Aortic arch proteins in elderly versus young adult female rhesus macaques

Aortic arch tissue from elderly female rhesus macaques (23–27 years) was compared with that of young adults (7–8 years) using label-free data-independent mass spectrometry. This contrast isolates late-life changes in the arterial wall from those of development.

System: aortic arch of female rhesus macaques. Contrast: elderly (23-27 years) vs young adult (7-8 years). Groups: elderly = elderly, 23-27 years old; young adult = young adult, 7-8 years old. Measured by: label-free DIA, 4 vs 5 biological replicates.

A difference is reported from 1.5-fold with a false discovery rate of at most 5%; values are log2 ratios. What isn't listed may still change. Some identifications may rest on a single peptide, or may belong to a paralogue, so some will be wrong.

Of 4932 proteins compared, 138 were higher and 28 lower in “elderly” than in “young adult”.

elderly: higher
Aggrecan core protein (ACAN) [F6ZXF7]: +5.5, 4/4 agree; C1q domain-containing protein (EGK_11230) [G7MK11]: +4.5, 4/4 agree; Collagen type VIII alpha 1 chain (COL8A1) [F7H1M7]: +4.2, 4/4 agree; Tyrosine-protein phosphatase non-receptor type (PTPN2) [H9EUC7]: +4.2, 4/4 agree; Metalloproteinase inhibitor 3 (TIMP3) [G1K371]: +4.2, 4/4 agree; Pentraxin family member (APCS) [F7H1V9]: +4.1, 4/4 agree; Sclerostin (SOST) [F6WYL4]: +3.9, 4/4 agree; Tumor necrosis factor receptor superfamily member 11B (TNFRSF11B) [F7G7U5]: +3.9, 4/4 agree; Complement component C9 (C9) [F7GRY2]: +3.6, 4/4 agree; Intelectin 1 (ITLN1) [F7AB32]: +3.5, 4/4 agree; Zinc phosphodiesterase ELAC protein 2 (ELAC2) [A0A1D5Q3U7]: +3.4, 2/2 agree; Serine protease HTRA1 (HTRA1) [H9FX91]: +3.2, 4/4 agree; Vitronectin (VTN) [F6SSW9]: +3.2, 4/4 agree; Complement component C6 (C6) [F7HG52]: +3.2, 4/4 agree; Coagulation factor X (A0N065): +3.2, 4/4 agree; Complement component C7 (EGK_16447) [G7MV54]: +3.1, 4/4 agree; WAP four-disulfide core domain protein 5 (SLPI) [A4K2T7]: +3.1, 4/4 agree; Apolipoprotein E (APOE) [I2CYL7]: +3.1, 4/4 agree; Complement factor H related 5 (CFHR2) [F6XAC5]: +3.1, 4/4 agree; Lactadherin isoform a (MFGE8) [G7MYS0]: +3.0, 4/4 agree; Complement C5 (C5) [F7GHV1]: +3.0, 4/4 agree; F7E345: +3.0, 4/4 agree; Aldo-keto reductase family 1 member B10 (AKR1B10) [H9Z1Q8]: +3.0, 4/4 agree; Leukocyte cell-derived chemotaxin-2 (LECT2) [F6VHJ2]: +2.9, 4/4 agree; A0A1D5R951: +2.9, 4/4 agree; Complement C1q tumor necrosis factor-related protein 5 (C1QTNF5) [F7G263]: +2.9, 4/4 agree; A0A1D5Q7M1: +2.8, 4/4 agree; Cysteine and glycine-rich protein 2 (CSRP2) [H9ENY8]: +2.7, 4/4 agree.
A0A1D5QQR2: +2.7, 4/4 agree; Hexosyltransferase (B3GNT7) [F7HQE6]: +2.6, 4/4 agree; Complement C8 alpha chain (C8A) [F6U5Q9]: +2.6, 4/4 agree; Clusterin (CLU) [F6S885]: +2.5, 4/4 agree; Thrombospondin-2 (EGK_15524) [G7MR81]: +2.5, 4/4 agree; Paraoxonase (PON1) [F7H7J8]: +2.5, 4/4 agree; A0A1D5Q3Z5: +2.4, 4/4 agree; Complement component C8 beta chain (C8B) [A0A1D5QZ18]: +2.4, 4/4 agree; Apolipoprotein A-IV (APOA4) [F7FQN6]: +2.4, 4/4 agree; Fibulin-7 (EGK_05680) [G7NAX2]: +2.4, 4/4 agree; Bardet-Biedl syndrome 7 protein homolog (EGK_16061) [G7MRW8]: +2.4, 4/4 agree; Transmembrane glycoprotein NMB (GPNMB) [F7E7X4]: +2.3, 4/4 agree; Thrombospondin-4 (THBS4) [A0A1D5Q9V7]: +2.3, 4/4 agree; Transforming growth factor beta (TGFB1) [F7HCV5]: +2.3, 4/4 agree; Pentraxin family member (CRP) [F7DHQ1]: +2.3, 4/4 agree; LHFPL tetraspan subfamily member 2 protein (LHFPL2) [F7G216]: +2.3, 2/2 agree; E3 ubiquitin-protein ligase RNF149 (RNF149) [H9F567]: +2.2, 3/3 agree; Apolipoprotein C-I, basic form (APOC1B) [H9FNA4]: +2.1, 4/4 agree; Bone morphogenetic protein receptor type-2 (BMPR2) [F7EGF0]: +2.1, 4/4 agree; Latent-transforming growth factor beta-binding protein 1 (LTBP1) [F7EB76]: +2.1, 4/4 agree; A0A1D5QAV9: +2.1, 4/4 agree; Coiled-coil domain containing 3 (CCDC3) [I2CUI5]: +2.1, 4/4 agree; Coagulation factor IX (A8CZ27): +2.1, 4/4 agree; A0A1D5RJI9: +2.1, 4/4 agree; A0A1D5Q585: +2.0, 4/4 agree; A0A1D5Q0U1: +2.0, 4/4 agree; Alpha-1,3-mannosyl-glycoprotein 2-beta-N-acetylglucosaminyltransferase (MGAT1) [G7MUK4]: +2.0, 4/4 agree; Out at first protein homolog (OAF) [F6V7A9]: +2.0, 4/4 agree.
Complement factor H-related 3-like protein (W5QVR7): +2.0, 4/4 agree; Sulfhydryl oxidase (EGK_01890) [G7MF59]: +2.0, 4/4 agree; CDK5 regulatory subunit-associated protein 2 (CDK5RAP2) [F7DIF0]: +2.0, 3/3 agree; Coiled-coil domain-containing protein 80 (CCDC80) [F6V848]: +2.0, 4/4 agree; ADAM like decysin 1 (ADAMDEC1) [F7GJP1]: +1.9, 4/4 agree; Secernin-2 (SCRN2) [F6VNV1]: +1.9, 3/3 agree; Cathepsin F (CTSF) [F7HER0]: +1.9, 4/4 agree; Carbohydrate sulfotransferase (EGK_17365) [G7MWN8]: +1.9, 4/4 agree; Stromal cell-derived factor 1 (CXCL12) [F7E098]: +1.9, 4/4 agree; Integral membrane protein 2 (ITM2B) [F7B0D0]: +1.9, 4/4 agree; Peptidyl-prolyl cis-trans isomerase (PPIC) [F7BC33]: +1.8, 4/4 agree; Ribonuclease 4 (RNASE4) [F7FYP1]: +1.8, 4/4 agree; CMP-N-acetylneuraminate-beta-galactosamide-alpha-2,3-sialyltransferase 1 (ST3GAL1) [A0A1D5RE99]: +1.8, 4/4 agree; G7NEN3: +1.8, 4/4 agree; Kinesin family member 21B (KIF21B) [A0A1D5Q3G6]: +1.8, 4/4 agree; Procollagen C-endopeptidase enhancer 2 (PCOLCE2) [F6WTG2]: +1.8, 4/4 agree; Sushi repeat containing protein X-linked (SRPX) [F6ZFL9]: +1.8, 4/4 agree; Glutaminyl-peptide cyclotransferase (QPCT) [F7GTQ0]: +1.8, 4/4 agree; Ig-like domain-containing protein (F6W6B2): +1.8, 3/3 agree; Cartilage intermediate layer protein 1 (CILP) [F6YJ87]: +1.8, 4/4 agree; Sushi domain-containing protein (EGK_01828) [G7MF05]: +1.8, 4/4 agree; Polycystin-2 (EGK_21235) [G8F1F2]: +1.7, 4/4 agree; F7AX91: +1.7, 4/4 agree; Frizzled class receptor 7 (FZD7) [A0A1D5Q0F6]: +1.7, 3/3 agree; Syndecan binding protein (SDCBP) [A0A1D5RHP0]: +1.7, 4/4 agree; Matrix Gla protein (MGP) [A0A1D5QG79]: +1.7, 4/4 agree; Adenylate cyclase type 6 (ADCY6) [F7H578]: +1.6, 4/4 agree; Divergent protein kinase domain 2A (DIPK2A) [F7HNR0]: +1.6, 4/4 agree.
ADAMTS like 3 (ADAMTSL3) [A0A1D5QQN6]: +1.6, 4/4 agree; A0A1D5QB22: +1.6, 4/4 agree; Unconventional myosin-Ib (MYO1B) [F7AJ56]: +1.6, 4/4 agree; Stabilin-1 (EGK_16678) [G7MV93]: +1.6, 4/4 agree; F6VD19: +1.6, 4/4 agree; A0A1D5Q311: +1.5, 4/4 agree; Sex hormone-binding globulin (SHBG) [F6Z7N8]: +1.5, 4/4 agree; Latent-transforming growth factor beta-binding protein 3 (LTBP3) [I2CTH2]: +1.4, 4/4 agree; Thrombospondin type-1 domain-containing protein 4 (THSD4) [F7B0D8]: +1.4, 4/4 agree; Metalloendopeptidase (BMP1) [F7HAA9]: +1.4, 4/4 agree; A0A1D5QTJ7: +1.4, 4/4 agree; Insulin-like growth factor-binding protein 5 (IGFBP5) [F6YKJ0]: +1.3, 4/4 agree; Neurogenic locus notch homolog protein 3 (NOTCH3) [H9Z9C9]: +1.3, 4/4 agree; Choline transporter-like protein (SLC44A1) [A0A1D5Q3K6]: +1.3, 4/4 agree; F7ALL1: +1.3, 4/4 agree; Insulin-like growth factor-binding protein 7 (IGFBP7) [F6QI33]: +1.3, 4/4 agree; Insulin-like growth factor-binding protein 2 (IGFBP2) [H9F8W4]: +1.3, 4/4 agree; Procollagen C-endopeptidase enhancer 1 (PCOLCE) [A0A1D5QS54]: +1.3, 4/4 agree; StAR-related lipid transfer protein 9 (STARD9) [F7HKX6]: +1.2, 2/2 agree; Arylsulfatase (SULF2) [F7GWI7]: +1.2, 4/4 agree; Trophoblast glycoprotein (TPBG) [F7CT46]: +1.2, 4/4 agree; Angiogenin (RAA1) [F7GKW9]: +1.2, 4/4 agree; Anthrax toxin receptor (ANTXR2) [F7EH69]: +1.2, 4/4 agree; F6R8Q0: +1.2, 4/4 agree; Protocadherin Fat 3 (EGK_06782) [G7NBH3]: +1.2, 4/4 agree; alpha-1,2-Mannosidase (MAN1A1) [F6YY29]: +1.2, 4/4 agree; Cathepsin D (IFITM10) [F7H7Y3]: +1.2, 4/4 agree; Secreted frizzled-related protein 3 (FRZB) [F7BWZ1]: +1.2, 4/4 agree.
Latent-transforming growth factor beta-binding protein 2 (EGK_18378) [G7MYT3]: +1.2, 4/4 agree; F6S5A2: +1.1, 4/4 agree; Contactin associated protein 1 (CNTNAP1) [F7B7T3]: +1.1, 4/4 agree; Adipocyte plasma membrane-associated protein (APMAP) [G7N355]: +1.1, 4/4 agree; Fibulin-2 (FBLN2) [F6UHI1]: +1.1, 4/4 agree; A0A1D5RAY5: +1.1, 4/4 agree; Leucine rich repeat containing G protein-coupled receptor 6 (LGR6) [F6TE88]: +1.1, 4/4 agree; A0A1D5QJG0: +1.0, 4/4 agree; F7HQD3: +1.0, 4/4 agree; CARMIL-like protein (EGK_14526) [G7MQV1]: +1.0, 4/4 agree; Integrin beta (ITGB5) [F7GE04]: +1.0, 4/4 agree; Neuroblast differentiation-associated protein AHNAK (EGK_06115) [G7NCU2]: +1.0, 4/4 agree; Fibronectin (FN1) [H9Z6Z4]: +0.9, 4/4 agree; Hemicentin-1 (EGK_01850) [G7MF24]: +0.9, 4/4 agree; Glucose-6-phosphate 1-dehydrogenase (G6PD) [F7HRU0]: +0.9, 4/4 agree; Farnesyl pyrophosphate synthase (FDPS) [F7FI27]: +0.9, 4/4 agree; Charged multivesicular body protein 1b (CHMP1B) [H9EQ92]: +0.9, 4/4 agree; Gamma-tubulin complex component (TUBGCP4) [A0A1D5QGH8]: +0.9, 4/4 agree; NAD(P)H dehydrogenase [quinone] 1 (NQO1) [A0A1D5QSF4]: +0.8, 4/4 agree; Prosaposin (EGK_19750) [G7N278]: +0.8, 4/4 agree; F6SZ50: +0.8, 4/4 agree; Cystatin-C (CST3) [O19092]: +0.8, 4/4 agree; 3'-phosphoadenosine 5'-phosphosulfate synthase 2 (PAPSS2) [F7HUI6]: +0.7, 4/4 agree; Dishevelled associated activator of morphosis 2 (DAAM2) [F6QKB4]: +0.7, 4/4 agree; G protein subunit alpha 13 (GNA13) [H9EP41]: +0.7, 4/4 agree; Anoctamin (ANO6) [F7GVV8]: +0.6, 4/4 agree.

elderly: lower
tRNA (guanine(26)-N(2))-dimethyltransferase (TRMT1) [F6RHQ5]: -5.7, 4/4 agree; Dihydropyrimidinase-related protein 1 (CRMP1) [F7BMS3]: -2.6, 4/4 agree; Family with sequence similarity 107 member B (FAM107B) [F7GYX7]: -2.3, 3/3 agree; F7F8K7: -1.7, 4/4 agree; RNA-binding protein FXR1 (FXR1) [F6W8C6]: -1.7, 4/4 agree; Stonin-2 (STON2) [F7H5J4]: -1.5, 4/4 agree; A0A1D5Q1G9: -1.2, 4/4 agree; A0A1D5QA12: -1.1, 4/4 agree; F6Y4T3: -1.1, 4/4 agree; Ectonucleotide pyrophosphatase/phosphodiesterase family member 1 (ENPP1) [F7GPN9]: -1.1, 4/4 agree; CCAAT/enhancer-binding protein (CEBPE) [F7CV06]: -1.0, 4/4 agree; Gem nuclear organelle associated protein 4 (GEMIN4) [F7DPP6]: -1.0, 4/4 agree; F7H6E9: -1.0, 4/4 agree; F6VS17: -0.9, 4/4 agree; A0A1D5RDC1: -0.9, 4/4 agree; Synemin isoform A (SYNM) [H9FRZ5]: -0.8, 4/4 agree; Centromere protein V (CENPV) [H9Z660]: -0.8, 4/4 agree; F6QPG9: -0.8, 4/4 agree; Myotrophin (MTPN) [F7H568]: -0.7, 4/4 agree; Myosin-11 (MYH11) [I0FRX6]: -0.7, 4/4 agree; Filamin C (FLNC) [A0A1D5QPK8]: -0.7, 4/4 agree; Torsin-1A-interacting protein 1 (EGK_01892) [G7MF61]: -0.7, 4/4 agree; Talin 1 (TLN1) [F7HL22]: -0.7, 4/4 agree; A0A1D5QDB6: -0.7, 4/4 agree; Haloacid dehalogenase-like hydrolase domain-containing protein 2 (HDHD2) [H9EV26]: -0.7, 4/4 agree.
F6PV37: -0.6, 4/4 agree; Coiled-coil domain containing 6 (CCDC6) [A0A1D5RKH8]: -0.6, 4/4 agree; C-type mannose receptor 2 (EGK_08854) [G7NJ70]: -0.6, 4/4 agree.

Aggrecan, collagen VIII, TIMP3, serum amyloid P component, sclerostin, osteoprotegerin and complement components C5, C6, C7 and C9 rise in the elderly aorta, pointing to matrix remodelling, plasma protein deposition and calcification-related signalling. Several smooth muscle and cytoskeletal proteins, including MYH11, filamin C, talin and synemin, are modestly lower, which fits a partial loss of contractile smooth muscle character with age.